Acly (ATP-citrate synthase), Rattus norvegicus

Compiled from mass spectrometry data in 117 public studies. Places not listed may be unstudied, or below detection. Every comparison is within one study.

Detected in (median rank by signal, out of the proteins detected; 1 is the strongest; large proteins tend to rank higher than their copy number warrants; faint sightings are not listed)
• INS-1 cells | rank 8 of 5000 (1 study)
• INS-1E cells | rank 15 of 6300 (2 studies, 1 to 29)
• INS-1 832/13 cells | rank 11 of 3200 (1 study)
• oligodendrocyte precursor cells | rank 23 of 3400 (1 study)
• prostate | rank 68 of 3900 (1 study)
• PC12 cells | rank 82 of 3600 (3 studies, 44 to 200)
• neurointermediate lobe of pituitary | rank 120 of 7400 (2 studies, 120 to 130)
• cultured neuronal cells | rank 120 of 6300 (1 study)
• Sertoli cells | rank 99 of 4400 (1 study)
• RCS cells | rank 93 of 3400 (1 study)
• lateral septum | rank 120 of 3800 (1 study)
• cortical neurons | rank 140 of 3300 (2 studies, 92 to 200)
• cardiac fibroblasts | rank 140 of 2800 (1 study)
• medial prefrontal cortex | rank 220 of 4500 (1 study)
• spermatocytes | rank 220 of 4300 (1 study)
• liver | rank 210 of 3000 (14 studies, middle half 130 to 310)
• R28 cells | rank 260 of 4200 (1 study)
• ovary | rank 200 of 2400 (1 study)
• trigeminal ganglion | rank 290 of 4800 (1 study)
• cochlea | rank 190 of 2000 (1 study)
• frontal cortex | rank 320 of 5800 (2 studies, 190 to 450)
• thymus | rank 260 of 3800 (1 study)
• spermatids | rank 290 of 4200 (1 study)
• lung | rank 330 of 5100 (3 studies, 260 to 670)
• heart primordium | rank 400 of 7200 (1 study)
• medial amygdala | rank 320 of 4500 (1 study)
• hippocampus | rank 340 of 4200 (10 studies, middle half 250 to 760)
• liver microtissues | rank 160 of 880 (1 study)
• primary hepatocytes | rank 250 of 2200 (1 study)
• neocortex | rank 310 of 3300 (1 study)
• submandibular gland | rank 400 of 4700 (1 study)
• nucleus accumbens | rank 450 of 5900 (2 studies, 140 to 770)
• primitive heart tube | rank 550 of 7100 (1 study)
• spinal cord | rank 490 of 5500 (4 studies, 380 to 620)
• brain | rank 390 of 3200 (9 studies, middle half 250 to 460)
• astrocytes | rank 330 of 2200 (2 studies, 220 to 430)
• NR8383 cells | rank 440 of 3700 (2 studies, 330 to 550)
• cerebellar white matter | rank 510 of 4900 (1 study)
• C6 cells | rank 250 of 1100 (2 studies, 140 to 370)
• spinal dorsal horn | rank 340 of 1700 (1 study)
• NR8383 macrophages | rank 300 of 1300 (1 study)
• colon | rank 350 of 1800 (1 study)
• cardiomyocyte-neuron co-culture | rank 410 of 2500 (1 study)
• cardiomyocytes | rank 510 of 3500 (4 studies, 200 to 2000)
• cerebral cortex | rank 610 of 3900 (1 study)
• retina | rank 280 of 690 (1 study)
• visual cortex | rank 500 of 1900 (1 study)
• testis | rank 640 of 3000 (4 studies, 470 to 1200)
• cerebellum molecular layer | rank 850 of 5100 (1 study)
• saliva | rank 240 of 360 (1 study)
• spleen | rank 700 of 2600 (1 study)
• bronchoalveolar lavage fluid | rank 310 of 470 (1 study)
• left atrium | rank 1200 of 5600 (1 study)
• cerebrospinal fluid | rank 490 of 990 (1 study)
• biotube graft | rank 630 of 1600 (1 study)
• right atrium | rank 1200 of 5700 (1 study)
• bone marrow mesenchymal stromal cells | rank 1500 of 7300 (1 study)
• kidney | rank 1200 of 4000 (6 studies, 640 to 1800)
• urine | rank 870 of 1900 (1 study)
• right ventricle | rank 1500 of 5300 (1 study)
• heart ventricle | rank 960 of 2100 (1 study)
• skeletal muscle | rank 1100 of 2600 (2 studies, 1000 to 1200)
• left ventricle | rank 1600 of 5400 (1 study)
• heart | rank 1600 of 4100 (8 studies, middle half 1300 to 2400)
• heart left ventricle | rank 1500 of 3400 (3 studies, 1300 to 2300)
• glomerulus | rank 2000 of 6200 (1 study)
• atrial cardiomyocytes | rank 2000 of 4400 (1 study)
• kidney tubules | rank 2800 of 5900 (1 study)

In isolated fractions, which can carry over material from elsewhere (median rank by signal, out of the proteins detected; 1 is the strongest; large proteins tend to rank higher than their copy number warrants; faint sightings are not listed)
• INS-1E cells, cytoplasm | rank 22 of 6800 (1 study)
• cultured neurons, membranes | rank 73 of 2300 (1 study)
• PC12 cells, culture medium | rank 64 of 1600 (2 studies, 44 to 84)
• cultured neuronal cells, culture medium | rank 130 of 2900 (1 study)
• hippocampus, synaptoneurosomes | rank 190 of 3800 (1 study)
• frontal cortex, synaptosomes | rank 270 of 6700 (1 study)
• liver, microsomes | rank 260 of 5400 (1 study)
• brain, synaptic vesicles | rank 170 of 2300 (2 studies, 110 to 230)
• prefrontal cortex, non-synaptic mitochondria | rank 170 of 960 (1 study)
• INS-1E cells, membranes | rank 550 of 9300 (1 study)
• hippocampus, synaptosomes | rank 290 of 2100 (1 study)
• prefrontal cortex, synaptosol | rank 200 of 850 (1 study)
• spermatids, manchette | rank 300 of 1700 (1 study)
• prefrontal cortex, synaptosomes | rank 310 of 1800 (1 study)
• striatum, membranes | rank 370 of 2400 (1 study)
• L6 myoblasts, membranes | rank 660 of 6200 (1 study)
• INS-1E cells, nucleus | rank 920 of 9300 (1 study)
• prefrontal cortex, cytosol | rank 350 of 1200 (1 study)

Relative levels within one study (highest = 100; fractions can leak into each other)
• liver 100, lung 72, brain 71, testis 50, down to heart 9
• lung 100, testis 49, skeletal muscle 47, kidney 31
• fractions of INS-1E cells: cytoplasm 100, whole 27, membranes 2, nucleus 2

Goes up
• angiotumoroid (tumor cells plus microvascular fragments) vs tumor cell spheroid — angiotumoroids of primary rat breast tumor cells co-cultured with adipose-derived microvascular fragments in low-attachment culture vs spheroids of primary rat breast tumor cells grown in low-attachment culture — 1.5x (n=4)
• angiotumoroid (tumor cells plus microvascular fragments) vs microvascular fragment spheroid — angiotumoroids of primary rat breast tumor cells co-cultured with adipose-derived microvascular fragments in low-attachment culture vs spheroids of rat adipose-derived microvascular fragments grown in low-attachment culture — 2x (n=4)
• ZSF1 obese HFpEF vs WKY control — liver of rats — 3.7x (n=5)
• Tbx18 transduction vs GFP transduction — neonatal rat ventricular myocytes in culture — 1.4x (n=5)

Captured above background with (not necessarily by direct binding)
• AKAP2 immunoprecipitation vs control IgG — anti-AKAP2 immunoprecipitations from primary rat cardiac fibroblasts — 28x (n=3)

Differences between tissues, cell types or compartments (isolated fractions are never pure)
• synaptic vesicle fraction vs synaptosome fraction — Rattus norvegicus brain — 3.7x higher (n=3)
• brain vs liver — Rattus norvegicus — 1.6x lower (n=3)
• defect callus with scaffold vs contralateral bone, diabetic rats, 21 days — femoral bone tissue of rats — 1.4x lower (n=4)
• cytoplasm vs total lysate — Rattus norvegicus INS-1E cells — 2.7x higher (n=3)
• membrane fraction vs total lysate — Rattus norvegicus INS-1E cells — 16x lower (n=3)
• nucleus vs total lysate — Rattus norvegicus INS-1E cells — 17x lower (n=3)
• kidney vs lung — Rattus norvegicus — 5.2x lower (n=8, technical repeats)
• tubules vs glomeruli, after ex vivo perifusion — Rattus norvegicus — 2.1x lower (n=3)
• left atrium vs left ventricle — heart tissue of rats — 1.6x higher (n=3)
• lung vs kidney — Rattus norvegicus — 3x higher (n=4)
• leg muscle vs kidney — Rattus norvegicus — 1.7x higher (n=4)
• testis vs liver, both fresh frozen — Rattus norvegicus — 5.2x lower (n=4)
• testis vs kidney — Rattus norvegicus — 1.6x higher (n=4)

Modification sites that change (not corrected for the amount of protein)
• S454 phosphorylation (P16638): DNP vs untreated — differentiated rat L6 myotubes — 1.5x higher (n=4)
• S454 phosphorylation (P16638): hyperosmotic stress vs untreated — differentiated rat L6 myotubes — 3.4x higher (n=3)